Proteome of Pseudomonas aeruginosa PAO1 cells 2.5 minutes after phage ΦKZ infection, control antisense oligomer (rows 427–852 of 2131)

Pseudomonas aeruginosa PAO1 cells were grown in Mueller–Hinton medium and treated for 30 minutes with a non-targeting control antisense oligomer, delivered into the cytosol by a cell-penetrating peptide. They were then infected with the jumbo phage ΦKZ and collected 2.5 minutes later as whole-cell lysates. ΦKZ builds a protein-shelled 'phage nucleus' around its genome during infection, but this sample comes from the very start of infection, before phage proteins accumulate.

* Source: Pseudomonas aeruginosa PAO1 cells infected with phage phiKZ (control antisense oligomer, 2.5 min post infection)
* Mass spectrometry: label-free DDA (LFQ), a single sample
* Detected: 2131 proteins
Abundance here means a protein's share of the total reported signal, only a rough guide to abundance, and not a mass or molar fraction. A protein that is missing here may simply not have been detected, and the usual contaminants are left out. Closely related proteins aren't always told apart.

427. aotP arginine/ornithine ABC transporter ATP-binding protein AotP; 0.037%
428. speE polyamine aminopropyltransferase; 0.037%
429. NC_002516.2_prot_NP_252381.1_3690 hypothetical protein; 0.036%
430. NC_002516.2_prot_NP_253821.1_5135 carboxyl-terminal protease; 0.036%
431. ansB glutaminase-asparaginase; 0.036%
432. algC phosphomannomutase; 0.036%
433. cysI sulfite reductase; 0.036%
434. clpA ATP-binding protease component ClpA; 0.036%
435. topA DNA topoisomerase I; 0.036%
436. NC_002516.2_prot_NP_251230.1_2537 hypothetical protein; 0.036%
437. carA carbamoyl phosphate synthase small subunit; 0.036%
438. ilvH acetolactate synthase small subunit; 0.036%
439. coaC bifunctional phosphopantothenoylcysteine decarboxylase/phosphopantothenate synthase; 0.035%
440. murC UDP-N-acetylmuramate--L-alanine ligase; 0.035%
441. arnB UDP-4-amino-4-deoxy-L-arabinose--oxoglutarate aminotransferase; 0.035%
442. fahA fumarylacetoacetase; 0.035%
443. NC_002516.2_prot_NP_249634.1_943 hypothetical protein; 0.035%
444. spuF polyamine transporter PotG; 0.034%
445. NC_002516.2_prot_NP_250149.1_1457 two-component sensor; 0.034%
446. lis lipoyl synthase; 0.034%
447. amgR osmolarity response regulator; 0.034%
448. ntrC two-component response regulator NtrC; 0.034%
449. NC_002516.2_prot_NP_252490.1_3801 hypothetical protein; 0.034%
450. gcd glucose dehydrogenase; 0.034%
451. asd aspartate-semialdehyde dehydrogenase; 0.033%
452. NC_002516.2_prot_NP_253266.1_4576 ATP-dependent protease; 0.033%
453. NC_002516.2_prot_NP_252170.1_3479 deoxycytidine triphosphate deaminase; 0.033%
454. NC_002516.2_prot_NP_252292.1_3601 hypothetical protein; 0.033%
455. NC_002516.2_prot_NP_254022.1_5338 hypothetical protein; 0.033%
456. NC_002516.2_prot_NP_250155.1_1463 purine-binding chemotaxis protein; 0.033%
457. upp uracil phosphoribosyltransferase; 0.033%
458. NC_002516.2_prot_NP_253307.1_4617 hypothetical protein; 0.032%
459. nadE NAD synthetase; 0.032%
460. ilvD dihydroxy-acid dehydratase; 0.032%
461. katA catalase; 0.032%
462. surA chaperone SurA; 0.032%
463. pgi glucose-6-phosphate isomerase; 0.032%
464. fleQ transcriptional regulator FleQ; 0.032%
465. NC_002516.2_prot_NP_254115.1_5431 transcriptional regulator; 0.032%
466. cysM cysteine synthase B; 0.032%
467. cysN bifunctional sulfate adenylyltransferase subunit 1/adenylylsulfate kinase; 0.032%
468. pncB1 nicotinate phosphoribosyltransferase; 0.032%
469. folD bifunctional 5,10-methylene-tetrahydrofolate dehydrogenase/ 5,10-methylene-tetrahydrofolate cyclohydrolase; 0.031%
470. ribB 3,4-dihydroxy-2-butanone-4-phosphate synthase; 0.031%
471. ftsY signal recognition particle receptor FtsY; 0.031%
472. atuR atu genes repressor; 0.031%
473. NC_002516.2_prot_NP_252495.1_3806 23S rRNA (adenine(2503)-C(2))-methyltransferase RlmN; 0.031%
474. ispB octaprenyl-diphosphate synthase; 0.031%
475. thrH phosphoserine phosphatase; 0.031%
476. ppk polyphosphate kinase; 0.031%
477. murF UDP-N-acetylmuramoyl-tripeptide--D-alanyl-D-alanine ligase; 0.031%
478. NC_002516.2_prot_NP_251877.1_3184 ABC transporter ATP-binding protein; 0.031%
479. NC_002516.2_prot_NP_252493.1_3804 hypothetical protein; 0.03%
480. NC_002516.2_prot_NP_251013.1_2325 glyceraldehyde-3-phosphate dehydrogenase; 0.03%
481. gcdH glutaryl-CoA dehydrogenase; 0.03%
482. pvdD pyoverdine synthetase D; 0.03%
483. NC_002516.2_prot_NP_251272.1_2580 hypothetical protein; 0.03%
484. NC_002516.2_prot_NP_249063.1_373 zinc protease; 0.03%
485. rbfA ribosome-binding factor A; 0.03%
486. NC_002516.2_prot_NP_251859.1_3166 methylthioribose-1-phosphate isomerase; 0.03%
487. NC_002516.2_prot_NP_253326.1_4638 hypothetical protein; 0.03%
488. pqsD 3-oxoacyl-ACP synthase; 0.03%
489. thiG thiazole synthase; 0.03%
490. lptF outer membrane porin F; 0.03%
491. folE2 GTP cyclohydrolase I; 0.029%
492. rmlB dTDP-D-glucose 4,6-dehydratase; 0.029%
493. NC_002516.2_prot_NP_253990.1_5306 hypothetical protein; 0.029%
494. gshA glutamate--cysteine ligase; 0.029%
495. truB tRNA pseudouridine synthase B; 0.029%
496. ahpF alkyl hydroperoxide reductase; 0.029%
497. NC_002516.2_prot_NP_252538.1_3848 nucleoid-associated protein NdpA; 0.029%
498. lpdV branched-chain alpha-keto acid dehydrogenase complex dihydrolipoyl dehydrogenase; 0.029%
499. pyrC dihydroorotase; 0.029%
500. wzz O-antigen chain length regulator; 0.029%
501. nuoI NADH-quinone oxidoreductase subunit I; 0.029%
502. NC_002516.2_prot_NP_248816.1_127 hypothetical protein; 0.029%
503. pepN aminopeptidase; 0.029%
504. adhC alcohol dehydrogenase; 0.028%
505. rhl ATP-dependent RNA helicase RhlB; 0.028%
506. infA translation initiation factor IF-1; 0.028%
507. prfC peptide chain release factor 3; 0.028%
508. psd phosphatidylserine decarboxylase; 0.028%
509. parC DNA topoisomerase IV subunit A; 0.028%
510. rluD pseudouridine synthase; 0.028%
511. pasP hypothetical protein; 0.028%
512. map methionine aminopeptidase; 0.028%
513. NC_002516.2_prot_NP_254035.1_5351 DNA-binding protein; 0.028%
514. gcpE 4-hydroxy-3-methylbut-2-en-1-yl diphosphate synthase (flavodoxin); 0.028%
515. secF preprotein translocase subunit SecF; 0.028%
516. nqrF Na(+)-translocating NADH-quinone reductase subunit F; 0.027%
517. dnaA chromosome replication initiator DnaA; 0.027%
518. NC_002516.2_prot_NP_249112.1_422 hypothetical protein; 0.027%
519. hisB imidazoleglycerol-phosphate dehydratase; 0.027%
520. NC_002516.2_prot_NP_249198.1_509 acyl-CoA dehydrogenase; 0.027%
521. nusB transcription antitermination protein NusB; 0.027%
522. dadX alanine racemase; 0.027%
523. NC_002516.2_prot_NP_253128.1_4439 hypothetical protein; 0.027%
524. NC_002516.2_prot_NP_251152.1_2459 hypothetical protein; 0.027%
525. NC_002516.2_prot_NP_251730.1_3039 hypothetical protein; 0.027%
526. fabZ 3-hydroxyacyl-; 0.027%
527. NC_002516.2_prot_NP_249607.1_916 ribosomal protein S12 methylthiotransferase RimO; 0.027%
528. ccoO1 cbb3-type cytochrome C oxidase subunit II; 0.027%
529. NC_002516.2_prot_NP_249732.1_1039 hypothetical protein; 0.026%
530. ibpA heat-shock protein IbpA; 0.026%
531. bioB biotin synthase; 0.026%
532. argB acetylglutamate kinase; 0.026%
533. NC_002516.2_prot_NP_253113.1_4424 hypothetical protein; 0.026%
534. NC_002516.2_prot_NP_253647.1_4962 phosphoserine phosphatase; 0.026%
535. hscA chaperone protein HscA; 0.026%
536. xcpQ type II secretion system protein D; 0.026%
537. NC_002516.2_prot_NP_253529.1_4845 hypothetical protein; 0.026%
538. NC_002516.2_prot_NP_252161.1_3470 NAD-dependent malic enzyme; 0.026%
539. spdH spermidine dehydrogenase SpdH; 0.026%
540. NC_002516.2_prot_NP_249228.1_539 hypothetical protein; 0.025%
541. NC_002516.2_prot_NP_253179.1_4490 hypothetical protein; 0.025%
542. fpvA ferripyoverdine receptor; 0.025%
543. NC_002516.2_prot_NP_254190.1_5506 ABC transporter ATP-binding protein; 0.025%
544. NC_002516.2_prot_NP_252669.1_3982 (dimethylallyl)adenosine tRNA methylthiotransferase; 0.025%
545. NC_002516.2_prot_NP_252670.1_3983 hypothetical protein; 0.025%
546. phhB pterin-4-alpha-carbinolamine dehydratase; 0.025%
547. NC_002516.2_prot_NP_252249.1_3557 nucleotide sugar dehydrogenase; 0.025%
548. NC_002516.2_prot_NP_253626.1_4941 ATP phosphoribosyltransferase; 0.025%
549. rfaE bifunctional heptose 7-phosphate kinase/heptose 1-phosphate adenyltransferase; 0.025%
550. lepB signal peptidase I; 0.025%
551. bfrB bacterioferritin; 0.024%
552. NC_002516.2_prot_NP_248737.1_49 hypothetical protein; 0.024%
553. NC_002516.2_prot_NP_249485.1_795 aconitate hydratase; 0.024%
554. NC_004629.1_prot_NP_803659.1_113 internal head protein; 0.024%
555. cysB transcriptional regulator CysB; 0.024%
556. speD S-adenosylmethionine decarboxylase; 0.024%
557. purK 5-(carboxyamino)imidazole ribonucleotide synthase; 0.024%
558. NC_002516.2_prot_NP_252508.1_3819 hypothetical protein; 0.024%
559. htpX protease HtpX; 0.024%
560. bioA adenosylmethionine--8-amino-7-oxononanoate aminotransferase BioA; 0.024%
561. fimV motility protein FimV; 0.024%
562. NC_002516.2_prot_NP_252420.1_3730 hypothetical protein; 0.023%
563. NC_002516.2_prot_NP_251320.1_2628 hypothetical protein; 0.023%
564. pilM type 4 fimbrial biogenesis protein PilM; 0.023%
565. speA arginine decarboxylase; 0.023%
566. NC_002516.2_prot_NP_250458.1_1769 hypothetical protein; 0.023%
567. nalD transcriptional regulator; 0.023%
568. NC_002516.2_prot_NP_249628.1_937 hypothetical protein; 0.023%
569. pyrB aspartate carbamoyltransferase; 0.023%
570. rnr exoribonuclease R; 0.023%
571. dxs 1-deoxy-D-xylulose-5-phosphate synthase; 0.023%
572. NC_002516.2_prot_NP_253817.1_5131 hypothetical protein; 0.023%
573. pmbA PmbA protein; 0.023%
574. NC_002516.2_prot_NP_252807.1_4118 hypothetical protein; 0.023%
575. dapE succinyl-diaminopimelate desuccinylase; 0.023%
576. relA GTP pyrophosphokinase; 0.022%
577. cbrB two-component response regulator CbrB; 0.022%
578. NC_002516.2_prot_NP_254132.1_5449 coenzyme A transferase; 0.022%
579. NC_002516.2_prot_NP_251518.1_2827 aminotransferase; 0.022%
580. dnaX DNA polymerase III subunits gamma/tau; 0.022%
581. NC_002516.2_prot_NP_249090.1_400 cystathionine beta-synthase; 0.022%
582. yrfI heat shock protein 33; 0.022%
583. NC_002516.2_prot_NP_253185.1_4496 hypothetical protein; 0.022%
584. gltP glutamate/aspartate:proton symporter; 0.022%
585. dnaE DNA polymerase III subunit alpha; 0.022%
586. panC pantoate--beta-alanine ligase; 0.022%
587. lpxD UDP-3-O-acylglucosamine N-acyltransferase; 0.022%
588. NC_002516.2_prot_NP_251397.1_2704 hypothetical protein; 0.022%
589. queA S-adenosylmethionine--tRNA ribosyltransferase-isomerase; 0.022%
590. nuoB NADH-quinone oxidoreductase subunit B; 0.022%
591. anr transcriptional regulator Anr; 0.021%
592. tgt queuine tRNA-ribosyltransferase; 0.021%
593. cmpX hypothetical protein; 0.021%
594. NC_002516.2_prot_NP_249092.1_402 dihydroorotase; 0.021%
595. NC_002516.2_prot_NP_251590.1_2899 hypothetical protein; 0.021%
596. NC_002516.2_prot_NP_251342.1_2650 methyl-accepting chemotaxis protein; 0.021%
597. NC_002516.2_prot_NP_248768.1_79 hypothetical protein; 0.021%
598. betB betaine aldehyde dehydrogenase; 0.021%
599. NC_002516.2_prot_NP_253012.1_4323 hypothetical protein; 0.021%
600. NC_002516.2_prot_NP_253977.1_5293 hypothetical protein; 0.021%
601. aguA agmatine deiminase; 0.021%
602. NC_002516.2_prot_NP_252672.1_3985 hypothetical protein; 0.021%
603. NC_002516.2_prot_NP_254063.1_5379 ABC transporter ATP-binding protein; 0.021%
604. hisG ATP phosphoribosyltransferase; 0.021%
605. NC_002516.2_prot_NP_249091.1_401 cystathionine gamma-lyase; 0.021%
606. pslE biofilm formation protein PslE; 0.021%
607. NC_002516.2_prot_NP_251635.1_2944 cobalamin biosynthesis protein CobW; 0.021%
608. NC_002516.2_prot_NP_253120.1_4431 cytochrome b; 0.02%
609. NC_002516.2_prot_NP_249984.1_1292 hypothetical protein; 0.02%
610. NC_002516.2_prot_NP_250457.1_1768 hypothetical protein; 0.02%
611. NC_002516.2_prot_NP_253085.1_4396 nucleotide-binding protein; 0.02%
612. prfA peptide chain release factor 1; 0.02%
613. NC_002516.2_prot_NP_253296.1_4606 hypothetical protein; 0.02%
614. NC_002516.2_prot_NP_249919.1_1227 hypothetical protein; 0.02%
615. NC_002516.2_prot_NP_253944.1_5260 hypothetical protein; 0.02%
616. NC_002516.2_prot_NP_248761.1_72 hypothetical protein; 0.02%
617. purT phosphoribosylglycinamide formyltransferase; 0.02%
618. rpmC 50S ribosomal protein L29; 0.02%
619. uvrA excinuclease ABC subunit A; 0.02%
620. NC_002516.2_prot_NP_251344.1_2652 chemotaxis transducer; 0.02%
621. arcA arginine deiminase; 0.02%
622. ppc phosphoenolpyruvate carboxylase; 0.02%
623. pilF type 4 fimbrial biogenesis protein PilF; 0.02%
624. kdsB 3-deoxy-manno-octulosonate cytidylyltransferase; 0.02%
625. argJ bifunctional ornithine acetyltransferase/N-acetylglutamate synthase; 0.02%
626. NC_002516.2_prot_NP_251513.1_2822 hypothetical protein; 0.019%
627. NC_002516.2_prot_NP_253059.1_4370 hypothetical protein; 0.019%
628. NC_002516.2_prot_NP_253181.1_4492 hypothetical protein; 0.019%
629. cysA sulfate.thiosulfate ABC transporter ATP-binding protein CysA; 0.019%
630. cobO cob(I)yrinic acid a,c-diamide adenosyltransferase; 0.019%
631. NC_002516.2_prot_NP_253966.1_5282 hypothetical protein; 0.019%
632. NC_002516.2_prot_NP_251231.1_2538 CDP-alcohol phosphatidyltransferase; 0.019%
633. NC_002516.2_prot_NP_248756.1_67 hypothetical protein; 0.019%
634. NC_002516.2_prot_NP_253110.1_4421 S-adenosyl-methyltransferase MraW; 0.019%
635. cysK cysteine synthase A; 0.019%
636. micA tRNA (guanine-N(7)-)-methyltransferase; 0.019%
637. mutS DNA mismatch repair protein MutS; 0.019%
638. braC branched-chain amino acid ABC transporter substrate-binding protein BraC; 0.019%
639. NC_002516.2_prot_NP_253691.1_5006 glycosyl transferase family protein; 0.019%
640. NC_002516.2_prot_NP_249045.1_355 hypothetical protein; 0.019%
641. NC_002516.2_prot_NP_251424.1_2728 hypothetical protein; 0.019%
642. pbpG D-alanyl-D-alanine endopeptidase; 0.019%
643. NC_002516.2_prot_NP_250380.1_1691 hypothetical protein; 0.019%
644. uppS ditrans,polycis-undecaprenyl-diphosphate synthase; 0.019%
645. NC_002516.2_prot_NP_250460.1_1771 phosphoenolpyruvate synthase regulatory protein; 0.019%
646. NC_002516.2_prot_NP_253084.1_4395 hypothetical protein; 0.019%
647. oprG outer membrane protein OprG; 0.019%
648. liuA isovaleryl-CoA dehydrogenase; 0.018%
649. opdC histidine porin OpdC; 0.018%
650. NC_002516.2_prot_NP_251937.1_3243 aminopeptidase; 0.018%
651. NC_002516.2_prot_NP_250519.1_1831 short-chain dehydrogenase; 0.018%
652. kynU kynureninase KynU; 0.018%
653. argF ornithine carbamoyltransferase; 0.018%
654. NC_002516.2_prot_NP_253126.1_4437 transcriptional regulator; 0.018%
655. icmF1 type VI secretion protein IcmF; 0.018%
656. NC_002516.2_prot_NP_252349.1_3658 succinyldiaminopimelate transaminase; 0.018%
657. NC_002516.2_prot_NP_251647.1_2956 transcriptional regulator; 0.018%
658. murE UDP-N-acetylmuramoylalanyl-D-glutamate--2,6-diaminopimelate ligase; 0.018%
659. clpP ATP-dependent Clp protease proteolytic subunit; 0.018%
660. panB 3-methyl-2-oxobutanoate hydroxymethyltransferase; 0.018%
661. NC_002516.2_prot_NP_250131.1_1439 hypothetical protein; 0.018%
662. NC_002516.2_prot_NP_252171.1_3480 hypothetical protein; 0.018%
663. pilT twitching motility protein PilT; 0.018%
664. NC_002516.2_prot_NP_250211.1_1520 transcriptional regulator; 0.018%
665. NC_002516.2_prot_NP_252488.1_3799; 0.018%
666. pyrD dihydroorotate dehydrogenase; 0.018%
667. rpoN RNA polymerase factor sigma-54; 0.018%
668. trpE anthranilate synthase component I; 0.018%
669. estA esterase; 0.018%
670. aruB N-succinylarginine dihydrolase; 0.018%
671. NC_002516.2_prot_NP_253630.1_4945 GTP-binding protein; 0.018%
672. hemE uroporphyrinogen decarboxylase; 0.018%
673. kdpB potassium-transporting ATPase subunit B; 0.017%
674. NC_002516.2_prot_NP_249549.1_858 hypothetical protein; 0.017%
675. trmU tRNA-specific 2-thiouridylase MnmA; 0.017%
676. hemA glutamyl-tRNA reductase; 0.017%
677. rluC ribosomal large subunit pseudouridine synthase C; 0.017%
678. spuI glutamine synthetase; 0.017%
679. NC_002516.2_prot_NP_250734.1_2047 hypothetical protein; 0.017%
680. iscU scaffold protein; 0.017%
681. NC_002516.2_prot_NP_252419.1_3729 hypothetical protein; 0.017%
682. zipA cell division protein ZipA; 0.017%
683. NC_002516.2_prot_NP_253080.1_4391 hypothetical protein; 0.017%
684. era; 0.017%
685. pscJ type III export protein PscJ; 0.017%
686. NC_002516.2_prot_NP_253166.1_4477 hypothetical protein; 0.017%
687. argC N-acetyl-gamma-glutamyl-phosphate reductase; 0.017%
688. nuoL NADH-quinone oxidoreductase subunit L; 0.017%
689. NC_002516.2_prot_NP_251271.1_2579 hypothetical protein; 0.017%
690. NC_002516.2_prot_NP_251466.1_2777 hypothetical protein; 0.017%
691. lpxB lipid-A-disaccharide synthase; 0.017%
692. tal transaldolase B; 0.017%
693. NC_002516.2_prot_NP_253559.1_4875 hypothetical protein; 0.017%
694. NC_002516.2_prot_NP_253163.1_4474 hypothetical protein; 0.017%
695. glpR glycerol-3-phosphate regulon repressor; 0.017%
696. gidA tRNA uridine 5-carboxymethylaminomethyl modification protein GidA; 0.017%
697. atpH ATP synthase subunit delta; 0.017%
698. def peptide deformylase; 0.017%
699. gpsA glycerol-3-phosphate dehydrogenase; 0.017%
700. msbA transporter MsbA; 0.017%
701. NC_002516.2_prot_NP_254123.1_5439 acetyl-CoA carboxylase subunit alpha; 0.017%
702. lasI acyl-homoserine-lactone synthase; 0.017%
703. cycB cytochrome C5; 0.017%
704. NC_002516.2_prot_NP_250033.1_1341 ABC transporter; 0.017%
705. lig NAD-dependent DNA ligase LigA; 0.017%
706. NC_002516.2_prot_NP_253311.1_4621 oxidoreductase; 0.016%
707. NC_002516.2_prot_NP_249883.1_1191 tRNA 2-thiocytidine biosynthesis protein TtcA; 0.016%
708. NC_002516.2_prot_NP_253594.1_4909 short-chain dehydrogenase; 0.016%
709. xthA exonuclease III; 0.016%
710. tonB3 transporter TonB; 0.016%
711. hemF coproporphyrinogen III oxidase; 0.016%
712. gbt glycine betaine transmethylase; 0.016%
713. NC_002516.2_prot_NP_251460.1_2770 isomerase; 0.016%
714. NC_002516.2_prot_NP_248770.1_81 hypothetical protein; 0.016%
715. prc tail-specific protease; 0.016%
716. NC_002516.2_prot_NP_250709.1_2022 multidrug efflux lipoprotein; 0.016%
717. rsmA carbon storage regulator; 0.016%
718. NC_002516.2_prot_NP_249739.1_1046 hypothetical protein; 0.016%
719. ribA GTP cyclohydrolase II; 0.016%
720. kdsA 2-dehydro-3-deoxyphosphooctonate aldolase; 0.016%
721. NC_002516.2_prot_NP_253935.1_5250 hypothetical protein; 0.016%
722. NC_002516.2_prot_NP_251863.1_3170 short-chain dehydrogenase; 0.016%
723. NC_002516.2_prot_NP_253939.1_5254 ABC transporter ATP-binding protein; 0.016%
724. prpB 2-methylisocitrate lyase; 0.016%
725. phoU phosphate uptake regulatory protein PhoU; 0.016%
726. NC_002516.2_prot_NP_251999.1_3306 hypothetical protein; 0.016%
727. NC_002516.2_prot_NP_251374.1_2681 hypothetical protein; 0.016%
728. trpB tryptophan synthase subunit beta; 0.016%
729. mgtE Mg transporter MgtE; 0.016%
730. pilP type 4 fimbrial biogenesis protein PilP; 0.016%
731. iscR HTH-type transcriptional regulator; 0.016%
732. ilvA1 threonine dehydratase; 0.016%
733. NC_002516.2_prot_NP_250512.1_1824 enoyl-CoA hydratase; 0.016%
734. NC_002516.2_prot_NP_253155.1_4466 hypothetical protein; 0.016%
735. NC_002516.2_prot_NP_253461.1_4776 hypothetical protein; 0.016%
736. arnC undecaprenyl-phosphate 4-deoxy-4-formamido-L-arabinose transferase; 0.016%
737. pilB type 4 fimbrial biogenesis protein PilB; 0.016%
738. proB gamma-glutamyl kinase; 0.016%
739. NC_002516.2_prot_NP_253356.1_4668 hypothetical protein; 0.016%
740. NC_002516.2_prot_NP_252173.1_3482 hypothetical protein; 0.016%
741. mexC resistance-nodulation-cell division (RND) multidrug efflux membrane fusion protein MexC; 0.016%
742. murG undecaprenyldiphospho-muramoylpentapeptide beta-N- acetylglucosaminyltransferase; 0.016%
743. NC_002516.2_prot_NP_254058.1_5374 acyl-CoA thioesterase; 0.016%
744. NC_002516.2_prot_NP_251544.1_2853 hypothetical protein; 0.016%
745. NC_004629.1_prot_NP_803711.1_177 tail sheath; 0.016%
746. ftsE cell division protein FtsE; 0.015%
747. vgrG1 type VI secretion system protein VgrG; 0.015%
748. NC_002516.2_prot_NP_249062.1_372 hypothetical protein; 0.015%
749. NC_002516.2_prot_NP_250459.1_1770 hypothetical protein; 0.015%
750. NC_002516.2_prot_NP_253661.1_4976 hypothetical protein; 0.015%
751. pabC 4-amino-4-deoxychorismate lyase; 0.015%
752. NC_002516.2_prot_NP_253323.1_4633 chemotaxis transducer; 0.015%
753. fimL hypothetical protein; 0.015%
754. ftsX cell division protein FtsX; 0.015%
755. NC_002516.2_prot_NP_251709.1_3018 ABC transporter ATP-binding protein; 0.015%
756. waaG UDP-glucose:(heptosyl) LPS alpha 1,3-glucosyltransferase WaaG; 0.015%
757. metF 5,10-methylenetetrahydrofolate reductase; 0.015%
758. alr biosynthetic alanine racemase; 0.015%
759. nqrC Na(+)-translocating NADH-quinone reductase subunit C; 0.015%
760. wbpK NAD-dependent epimerase/dehydratase; 0.015%
761. NC_002516.2_prot_NP_253988.1_5304 transcriptional regulator; 0.015%
762. NC_002516.2_prot_NP_251673.1_2982 translocation protein TolQ; 0.015%
763. dhcA dehydrocarnitine CoA transferase subunit A; 0.015%
764. NC_002516.2_prot_NP_251737.1_3046 D-alanyl-D-alanine carboxypeptidase; 0.015%
765. thiI thiamine biosynthesis protein ThiI; 0.015%
766. mutY A/G-specific adenine glycosylase; 0.015%
767. NC_002516.2_prot_NP_250063.1_1371 hypothetical protein; 0.015%
768. fdnG formate dehydrogenase-O major subunit; 0.015%
769. NC_002516.2_prot_NP_253124.1_4435 oxidoreductase; 0.015%
770. cyoB cytochrome o ubiquinol oxidase subunit I; 0.015%
771. NC_002516.2_prot_NP_253149.1_4460 hypothetical protein; 0.015%
772. nadA quinolinate synthetase; 0.015%
773. NC_002516.2_prot_NP_253148.1_4459 hypothetical protein; 0.015%
774. gshB glutathione synthetase; 0.015%
775. codA cytosine deaminase; 0.015%
776. NC_002516.2_prot_NP_253648.1_4963 hypothetical protein; 0.015%
777. NC_002516.2_prot_NP_248710.1_20 hypothetical protein; 0.015%
778. NC_002516.2_prot_NP_250732.1_2045 serine/threonine transporter SstT; 0.014%
779. folX D-erythro-7,8-dihydroneopterin triphosphate 2-epimerase; 0.014%
780. NC_002516.2_prot_NP_253378.1_4690 hypothetical protein; 0.014%
781. fleN flagellar synthesis regulator FleN; 0.014%
782. ccmE cytochrome c-type biogenesis protein CcmE; 0.014%
783. NC_002516.2_prot_NP_253650.1_4965 hypothetical protein; 0.014%
784. NC_002516.2_prot_NP_253688.1_5003 hypothetical protein; 0.014%
785. parE DNA topoisomerase IV subunit B; 0.014%
786. wspE chemotaxis sensor/effector fusion protein; 0.014%
787. gmk guanylate kinase; 0.014%
788. pilN type 4 fimbrial biogenesis protein PilN; 0.014%
789. rimM ribosome maturation factor RimM; 0.014%
790. NC_002516.2_prot_NP_253164.1_4475 hypothetical protein; 0.014%
791. ppiB peptidyl-prolyl cis-trans isomerase B; 0.014%
792. hisF2 imidazole glycerol phosphate synthase subunit HisF; 0.014%
793. NC_002516.2_prot_NP_253007.1_4318 hypothetical protein; 0.014%
794. aspP adenosine diphosphate sugar pyrophosphatase; 0.014%
795. NC_002516.2_prot_NP_250349.1_1660 hypothetical protein; 0.014%
796. NC_002516.2_prot_NP_249492.1_802 hypothetical protein; 0.014%
797. exaC aldehyde dehydrogenase; 0.014%
798. lexA LexA repressor; 0.014%
799. mliC lysozyme inhibitor; 0.014%
800. NC_002516.2_prot_NP_253434.1_4749 hypothetical protein; 0.014%
801. cysE O-acetylserine synthase; 0.014%
802. NC_002516.2_prot_NP_252699.1_4011 3-methyladenine DNA glycosylase; 0.014%
803. phoP two-component response regulator PhoP; 0.014%
804. wapR alpha-1,3-rhamnosyltransferase WapR; 0.014%
805. NC_002516.2_prot_NP_254125.1_5442 transcriptional regulator; 0.014%
806. oprC copper transport outer membrane porin OprC; 0.014%
807. sltB1 soluble lytic transglycosylase B; 0.014%
808. NC_002516.2_prot_NP_253423.1_4738 hypothetical protein; 0.014%
809. rmlC dTDP-4-dehydrorhamnose 3,5-epimerase; 0.014%
810. aruD N-succinylglutamate 5-semialdehyde dehydrogenase; 0.014%
811. NC_002516.2_prot_NP_252511.1_3822 preprotein translocase subunit YajC; 0.014%
812. NC_002516.2_prot_NP_251357.1_2665 hypothetical protein; 0.014%
813. NC_002516.2_prot_NP_252888.1_4199 acyl-CoA dehydrogenase; 0.014%
814. chpA chemotactic signal transduction system protein; 0.014%
815. mucB sigma factor AlgU regulator MucB; 0.014%
816. NC_002516.2_prot_NP_252998.1_4308 hypothetical protein; 0.014%
817. NC_002516.2_prot_NP_249539.1_848 alkyl hydroperoxide reductase; 0.014%
818. pslB biofilm formation protein PslB; 0.014%
819. gor glutathione reductase; 0.013%
820. hmgA homogentisate 1,2-dioxygenase; 0.013%
821. dsbC thiol:disulfide interchange protein DsbC; 0.013%
822. NC_002516.2_prot_NP_252506.1_3817 methyltransferase; 0.013%
823. NC_002516.2_prot_NP_253823.1_5137 hypothetical protein; 0.013%
824. NC_002516.2_prot_NP_249344.1_653 hypothetical protein; 0.013%
825. amiB N-acetylmuramoyl-L-alanine amidase; 0.013%
826. fruR FruR family transcriptional regulator; 0.013%
827. NC_002516.2_prot_NP_251143.1_2451 hypothetical protein; 0.013%
828. fabI NADH-dependent enoyl-ACP reductase; 0.013%
829. hisC1 histidinol-phosphate aminotransferase; 0.013%
830. nrdR transcriptional regulator NrdR; 0.013%
831. aroB 3-dehydroquinate synthase; 0.013%
832. ntrB two-component sensor NtrB; 0.013%
833. NC_004629.1_prot_NP_803655.1_109; 0.013%
834. ppx exopolyphosphatase; 0.013%
835. dapF diaminopimelate epimerase; 0.013%
836. adk adenylate kinase; 0.013%
837. uvrD DNA-dependent helicase II; 0.013%
838. wbpJ glycosyl transferase WbpJ; 0.013%
839. NC_002516.2_prot_NP_253854.1_5168 C4-dicarboxylate-binding protein; 0.013%
840. pyrE orotate phosphoribosyltransferase; 0.013%
841. NC_002516.2_prot_NP_252517.1_3828 hypothetical protein; 0.013%
842. NC_002516.2_prot_NP_252174.1_3483 hypothetical protein; 0.013%
843. trkA potassium transporter inner membrane associated protein; 0.013%
844. NC_002516.2_prot_NP_248792.1_103 carbonic anhydrase; 0.013%
845. NC_002516.2_prot_NP_253146.1_4457 ABC transporter ATP-binding protein; 0.013%
846. NC_002516.2_prot_NP_249638.1_947 DNA replication initiation factor; 0.013%
847. NC_002516.2_prot_NP_251083.1_2394 dipeptidase; 0.013%
848. NC_002516.2_prot_NP_253896.1_5211 hypothetical protein; 0.013%
849. braG ABC transporter ATP-binding protein; 0.013%
850. metX homoserine O-acetyltransferase; 0.013%
851. NC_002516.2_prot_NP_251672.1_2981 hypothetical protein; 0.013%
852. smpB SsrA-binding protein; 0.013%